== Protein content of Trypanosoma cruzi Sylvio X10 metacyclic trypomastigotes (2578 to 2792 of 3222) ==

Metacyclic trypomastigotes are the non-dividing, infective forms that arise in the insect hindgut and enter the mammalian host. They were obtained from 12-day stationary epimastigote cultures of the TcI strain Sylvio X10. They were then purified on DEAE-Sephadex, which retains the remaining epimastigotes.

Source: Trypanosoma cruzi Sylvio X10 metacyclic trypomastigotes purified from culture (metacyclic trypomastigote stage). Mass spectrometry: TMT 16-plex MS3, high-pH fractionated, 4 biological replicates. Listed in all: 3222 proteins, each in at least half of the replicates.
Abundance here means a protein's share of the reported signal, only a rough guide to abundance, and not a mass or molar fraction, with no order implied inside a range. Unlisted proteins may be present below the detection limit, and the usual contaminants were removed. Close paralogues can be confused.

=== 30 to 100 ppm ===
gene	protein_id	protein_name
C3747_10g228	A0A2V2XG33	Zinc finger, MYND-type containing 10
C3747_10g433	A0A2V2XG36	DNA-directed RNA polymerases I, II, and III subunit RPABC3
C3747_130g27	A0A2V2WB76	Uncharacterized protein
C3747_14g253	A0A2V2XCR0	Putative glycerol-3-phosphate acyltransferase
C3747_18g185	A0A2V2XFM6	Uncharacterized protein
C3747_19g192	A0A2V2XER3	Putative mitochondrial RNA binding complex 1 subunit
C3747_252g5	A0A2V2VK35	Calreticulin
C3747_2g629	A0A2V2XKS4	Uncharacterized protein
C3747_35g119	A0A2V2X131	Putative inosine-guanine nucleoside hydrolase
C3747_36g722c	A0A2V2X0L2	Succinate dehydrogenase subunit
C3747_37g100	A0A2V2X0L5	Putative glycosyl transferase-like protein
C3747_41g83	A0A2V2WYW7	Eukaryotic translation initiation factor 4E-4
C3747_47g112	A0A2V2X2J5	Putative RNA-binding protein
C3747_481g9	A0A2V2UVY7	Putative retrotransposon hot spot (RHS) protein
C3747_60g169	A0A2V2WRR4	Uncharacterized protein
C3747_68g128	A0A2V2WSA4	Flagellar Member 7
C3747_83g58	A0A2V2WMY0	Dynamin N-terminal domain-containing protein
C4B63_10g280	A0A2V2VRW4	Putative dihydrolipoamide dehydrogenase
C4B63_10g482	A0A2V2VS65	DNA-directed RNA polymerase II subunit RPB4
C4B63_11g18	A0A2V2VR80	Elongation factor 2
C4B63_16g317	A0A2V2VLP3	Putative oxidoreductase
C4B63_170g30	A0A2V2V472	Putative calmodulin
C4B63_17g282	A0A2V2VNL0	SPRY domain-containing protein
C4B63_212g15	A0A2V2UK26	PDZ domain-containing protein
C4B63_22g68	A0A2V2VIC4	Putative rRNA biogenesis protein
C4B63_23g82	A0A2V2VFE2	Uncharacterized protein
C4B63_240g5	A0A2V2UJT6	Putative trans-sialidase, Group II
C4B63_25g234	A0A2V2VDR0	RNA cytidine acetyltransferase
C4B63_26g230	A0A2V2VGC7	Putative cation transporter
C4B63_272g24	A0A2V2UIU1	Putative retrotransposon hot spot (RHS) protein
C4B63_27g208	A0A2V2VCZ8	RING-type domain-containing protein
C4B63_2g176	A0A2V2W1M0	Putative elongation factor 1-alpha
C4B63_2g299	A0A2V2W287	Histidine phosphatase superfamily (Branch 1)
C4B63_2g732	A0A2V2W4N8	Uncharacterized protein
C4B63_314g11	A0A2V2UL26	Uncharacterized protein
C4B63_34g106	A0A2V2VD14	Uncharacterized protein
C4B63_3g1102	A0A2V2VZJ4	OTU domain-containing protein
C4B63_40g33	A0A2V2VA91	Proteasome inhibitor PI31 subunit
C4B63_42g224	A0A2V2V4Y9	SUN domain-containing protein
C4B63_43g1033c	A0A2V2V4X7	Uncharacterized protein
C4B63_43g153	A0A2V2V542	Plant heme peroxidase family profile domain-containing protein
C4B63_43g168	A0A2V2V4H2	Uncharacterized protein
C4B63_48g166	A0A2V2V2W8	Uncharacterized protein
C4B63_49g118	A0A2V2V2W4	UDP-galactose transporter
C4B63_4g170	A0A2V2W4N9	Abnormal spindle-like microcephaly-associated protein ASH domain-containing protein
C4B63_52g53	A0A2V2V0X0	Cilia- and flagella-associated protein 263
C4B63_54g78	A0A2V2V4Q4	Uncharacterized protein
C4B63_56g95	A0A2V2V412	Putative paraflagellar rod protein
C4B63_6g256	A0A2V2VWM6	dihydrolipoyllysine-residue succinyltransferase
C4B63_72g80	A0A2V2UWU5	Putative cAMP-specific phosphodiesterase
C4B63_7g306	A0A2V2VV55	Putative cleavage and polyadenylation specificity factor
C4B63_7g422	A0A2V2VUH8	Dihydropteridine reductase
C4B63_7g424	A0A2V2W074	Serine/threonine-protein kinase TOR
C4B63_80g25	A0A2V2UVG5	Putative ubiquitin hydrolase
C4B63_8g189	A0A2V2VX83	Putative chaperone DNAJ protein
C4B63_93g75	A0A2V2UW51	CHORD domain-containing protein
C4B63_95g16	A0A2V2UTA4	Uncharacterized protein
C4B63_9g219	A0A2V2VSW2	protein-tyrosine-phosphatase
C4B63_9g517	A0A2V2VY55	Putative methionyl-tRNA formyltransferase
ECC02_001667	A0A7J6YEV1	Glycerol-3-phosphate dehydrogenase NAD-dependent N-terminal domain-containing protein
ECC02_004529	A0A7J6Y8R3	Uncharacterized protein
ECC02_013812	A0A7J6XGE6	Peptidase M20 dimerisation domain-containing protein
MOQ_000399	K2NIZ2	Eukaryotic translation initiation factor 3 subunit a
MOQ_000964	K2PCN1	FYVE-type domain-containing protein
MOQ_001621	K2NT43	Large ribosomal subunit protein mL43
MOQ_003467	K2MBX5	Uncharacterized protein
MOQ_004308	K2M9W0	BRCT domain-containing protein
MOQ_007844	K2MMQ3	Polyribonucleotide 5'-hydroxyl-kinase Clp1 P-loop domain-containing protein
MOQ_008400	K2MZR0	G domain-containing protein
Q6QT93	Q6QT93	Putative amino acid transporter PAT12
Tc00.1047053405737.14	Q4CLA5	Uncharacterized protein
Tc00.1047053506475.40	Q4DS47	MORN repeat-containing protein
Tc00.1047053506779.60	Q4DME4	DNA-direcetd RNA polymerase II, subunit 9, putative
Tc00.1047053506797.110	Q4DA04	Uncharacterized protein
Tc00.1047053507681.60	Q4DW45	PHD finger-like domain-containing protein 5A
Tc00.1047053509213.50	Q4DGY3	PRA1 family protein
Tc00.1047053510149.140	Q4DHQ1	RNA-binding protein, putative
Tc00.1047053510351.120	Q4D8Y8	Nudix hydrolase domain-containing protein
Tc00.1047053511143.12	Q4CR32	Microtubule-binding protein MIP-T3
Tc00.1047053511367.129	Q4DYH8	Thioesterase domain-containing protein
Tc00.1047053511469.100	Q4DCI2	3-methyl-2-oxobutanoate dehydrogenase (2-methylpropanoyl-transferring)
TCDM_00420	V5BBN7	Protein transport protein Sec13
TCDM_00427	V5DTE0	Glycylpeptide N-tetradecanoyltransferase
TCDM_00443	V5DTE8	Uncharacterized protein
TCDM_00584	V5BB15	Phosphatidylinositol-4-phosphate 5-kinase
TCDM_00629	V5DSY9	Pumilio
TCDM_00998	V5DS11	Uncharacterized protein
TCDM_01110	V5BZP6	Protein phosphatase 2C
TCDM_01234	V5BA31	mRNA (guanine-N(7))-methyltransferase
TCDM_02029	V5BXJ4	Repressor activator protein 1
TCDM_02388	V5BWE0	Mucin TcMUCII
TCDM_02419	V5DN77	5-oxoprolinase
TCDM_02935	V5BQA6	Phosphoribosylpyrophosphate synthetase
TCDM_02956	V5BUI1	Uncharacterized protein
TCDM_03071	V5BK27	Uncharacterized protein
TCDM_03556	V5DJU3	Adenylyl cyclase
TCDM_03841	V5BI39	Coatomer subunit delta
TCDM_04083	V5B297	Hook complex protein, conserved
TCDM_04115	V5DIG8	Serine/threonine-protein phosphatase
TCDM_04691	V5DGR4	Coiled-coil flagellar protein, move backward only 2
TCDM_05650	V5DEE8	Uncharacterized protein
TCDM_06548	V5BKW5	Dolichyl-P-Man:GDP-Man5GlcNAc2-PP-dolichyl alpha-1,3-mannosyltransferase
TCDM_06711	V5BBC6	Uncharacterized protein
TCDM_07108	V5BJS6	Uncharacterized protein
TCDM_07220	V5BF17	Cytoskeleton associated protein
TCDM_07401	V5BA09	RRM domain-containing protein
TCDM_07637	V5B9J3	Carbohydrate-binding/sugar hydrolysis domain-containing protein
TCDM_08061	V5AT23	Vacuolar protein sorting-associated protein 13 DH-like domain-containing protein
TCDM_08147	V5D8X0	BRO1 domain-containing protein
TCDM_08288	V5B849	Dipeptidyl-peptidase 8-like serine peptidase
TCDM_08777	V5D7H9	Kinesin-like protein
TCDM_09441	V5AQ19	Uncharacterized protein
TCDM_11487	V5D0I2	Neutral sphingomyelinase activation associated factor-like protein
TCDM_11776	V5B400	Uncharacterized protein
TCDM_13909	V5BA38	peptidylprolyl isomerase
TCDM_14365	V5AU50	Stress-response A/B barrel domain-containing protein

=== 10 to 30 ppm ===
gene_name	accession	protein
A6N829	A6N829	Kinetoplast-associated protein Tcp16
C3747_110g88	A0A2V2WDX8	D-aminoacyl-tRNA deacylase
C3747_11g502	A0A2V2XF52	Transport protein particle (TRAPP) component
C3747_158g71	A0A2V2W6L8	RAB GDP dissociation inhibitor alpha
C3747_203g65	A0A2V2W0B3	Putative trans-sialidase, Group VI
C3747_21g202	A0A2V2X8W8	U2A'/phosphoprotein 32 family A C-terminal domain-containing protein
C3747_23g327	A0A2V2XC95	Putative carnitine O-acetyltransferase
C3747_246g26	A0A2V2VN87	Cyclic nucleotide-binding domain-containing protein
C3747_2g282	A0A2V2XUB0	Uncharacterized protein
C3747_33g237	A0A2V2X1Z4	CDC16
C3747_356g29	A0A2V2V5L0	Transcription factor Pcc1
C3747_43g150	A0A2V2VQC7	Uncharacterized protein
C3747_47g287	A0A2V2WW88	Putative Zinc-finger containing protein
C3747_74g56	A0A2V2WN22	Suppressor of forked domain-containing protein
C3747_89g71	A0A2V2WK64	Putative peroxisomal targeting signal 2 receptor
C3747_92g78	A0A2V2WP39	Uncharacterized protein
C3747_96g103	A0A2V2WH63	Protein phosphatase inhibitor 2
C4B63_117g52	A0A2V2UR53	Putative choline/carnitine O-acyltransferase
C4B63_17g180	A0A2V2VKX7	RRM domain-containing protein
C4B63_17g254	A0A2V2VP76	Putative NAD+ synthase
C4B63_20g220	A0A2V2VHX4	Autophagy-related protein 27
C4B63_20g708c	A0A2V2VHU3	Dynein light chain roadblock
C4B63_227g5	A0A2V2UK39	Transmembrane protein
C4B63_22g55	A0A2V2VFV0	RWD domain-containing protein
C4B63_242g1	A0A2V2UZR7	Zinc finger LSD1-type domain-containing protein
C4B63_26g250	A0A2V2VE33	Uncharacterized protein
C4B63_2g33	A0A2V2W0Z1	FCP1 homology domain-containing protein
C4B63_322g8	A0A2V2UGT6	tRNA-dihydrouridine(16/17) synthase
C4B63_33g380	A0A2V2VC15	Mucin-associated surface protein (MASP)
C4B63_34g313	A0A2V2V9G6	Putative casein kinase II, alpha chain
C4B63_354g14	A0A2V2UIA2	Putative retrotransposon hot spot (RHS) protein
C4B63_37g419	A0A2V2V7Y4	Putative retrotransposon hot spot (RHS) protein
C4B63_42g270	A0A2V2V7Q9	Putative retrotransposon hot spot (RHS) protein
C4B63_44g129	A0A2V2V8A5	PPM-type phosphatase domain-containing protein
C4B63_46g25	A0A2V2V3R3	Putative phospholipid-transporting ATPase 1-like protein
C4B63_48g31	A0A2V2V2X6	Uncharacterized protein
C4B63_4g341	A0A2V2VZ52	Putative GPI-anchor transamidase subunit 8 (GPI8)
C4B63_4g497	A0A2V2VY93	GDP-mannose 4,6-dehydratase
C4B63_4g560	A0A2V2VY69	Putative cation transporter
C4B63_58g137	A0A2V2UZ38	Thioesterase domain-containing protein
C4B63_70g101	A0A2V2UXB2	Uncharacterized protein
C4B63_70g48	A0A2V2UWC2	Putative cystathionine beta-synthase
C4B63_7g209	A0A2V2VYC9	DNA/RNA-binding protein Alba-like domain-containing protein
C4B63_83g76	A0A2V2UX88	Putative Isoprenylcysteine alpha-carbonyl methylesterase
C4B63_87g24	A0A2V2UUA7	Putative nonspecific lipid-transfer protein
C4B63_98g2	A0A2V2UVB8	Uncharacterized protein
ECC02_000358	A0A7J6YJH5	Zinc finger CCCH domain-containing protein 47
ECC02_001271	A0A7J6YHE2	Fumarylacetoacetase-like C-terminal domain-containing protein
ECC02_001571	A0A7J6YFY0	AB hydrolase-1 domain-containing protein
ECC02_003585	A0A7J6Y9F2	Cleavage and polyadenylation specificity factor subunit 2
ECC02_004614	A0A7J6Y715	Cleavage and polyadenylation specificity factor subunit 5
ECC02_004962	A0A7J6Y5F2	GPN-loop GTPase 3
ECC02_005043	A0A7J6Y5A1	Elongation of fatty acids protein
ECC02_005623	A0A7J6Y3R5	Phosphatidylinositol-4-phosphate 5-kinase related
ECC02_007114	A0A7J6XZM4	RanBP2-type domain-containing protein
MOQ_000380	K2MVW9	Aspartate aminotransferase, mitochondrial, putative
MOQ_001111	K2MTW0	Peptidase S54 rhomboid domain-containing protein
MOQ_001896	K2NSC7	dTDP-glucose 4,6-dehydratase, putative
MOQ_002274	K2MMU4	Crooked neck
MOQ_004543	K2M9C1	Trans-sialidase, putative
MOQ_006387	K2N542	Rab-GAP TBC domain-containing protein
MOQ_008343	K2LZ01	40S ribosomal protein S2, putative
Q9UA69	Q9UA69	Beta tubulin
Tc00.1047053503555.20	Q4CT44	Uncharacterized protein
Tc00.1047053503823.10	Q4DLI0	Serine/threonine-protein phosphatase PGAM5, mitochondrial
Tc00.1047053503891.30	Q4D5V0	Phosphatidylinositol-4-phosphate 5-kinase, putative
Tc00.1047053505999.70	Q4DNW0	Uncharacterized protein
Tc00.1047053507089.240	Q4DWM0	Uncharacterized protein
Tc00.1047053509099.150	Q4DNX1	Protein kinase, putative
Tc00.1047053509683.10	Q4DLU4	Uncharacterized protein
Tc00.1047053510187.240	Q4E4C7	SAM-dependent MTase RsmB/NOP-type domain-containing protein
Tc00.1047053510243.80	Q4D814	Histone chaperone domain-containing protein
Tc00.1047053510305.50	Q4DCR3	Uncharacterized protein
Tc00.1047053510911.50	Q4CZF0	Glycine cleavage system P protein
Tc00.1047053511291.100	Q4DC37	Synaptobrevin-type transport protein, putative
Tc00.1047053511517.60	Q4DMU5	formate--tetrahydrofolate ligase
TCDM_00146	V5C2U7	Plant heme peroxidase family profile domain-containing protein
TCDM_00901	V5BAW8	Copper homeostasis protein cutC homolog
TCDM_01046	V5BAE3	Protein-serine/threonine kinase
TCDM_01367	V5DR58	6-phosphofructo-2-kinase/fructose-2
TCDM_01579	V5BTT3	Uncharacterized protein
TCDM_01954	V5BN28	Heat shock protein DNAJ
TCDM_01990	V5B7L0	Secretory carrier-associated membrane protein
TCDM_02250	V5B6V7	Uncharacterized protein
TCDM_03029	V5BKF4	Bardet-Biedl syndrome 7 protein
TCDM_03716	V5BIR5	Uncharacterized protein
TCDM_04514	V5BQJ5	ethanolamine kinase
TCDM_04890	V5BJT9	Uncharacterized protein
TCDM_06022	V5DDR1	Putative RNA-editing complex protein MP81
TCDM_06177	V5BCM0	Translation initiation factor beta propellor-like domain-containing protein
TCDM_06202	V5BH13	Fatty acyl CoA synthetase 2
TCDM_06645	V5BGD1	Flagellum attachment zone protein 13
TCDM_06936	V5BFI8	Protein kinase
TCDM_07866	V5BDP8	Cilia- and flagella-associated protein 157
TCDM_07892	V5B917	NADH-dependent fumarate reductase
TCDM_08070	V5BHL1	Iron-sulfur assembly protein 1
TCDM_08477	V5D878	LMBR1-like membrane protein
TCDM_10533	V5BBS4	Pterin-4-alpha-carbinolamine dehydratase
TCDM_14088	V5BBM0	Uncharacterized protein